## MGAL_10B003077 Microtubule-associated protein RP/EB family member 1 in Mytilus galloprovincialis

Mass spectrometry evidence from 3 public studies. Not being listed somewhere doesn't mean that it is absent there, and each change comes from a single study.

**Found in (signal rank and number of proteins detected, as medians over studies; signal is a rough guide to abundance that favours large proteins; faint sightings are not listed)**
* gill; rank 420 of 3600 (1 study)
* hemocytes; rank 300 of 1100 (1 study)
* oocytes; rank 800 of 2700 (1 study)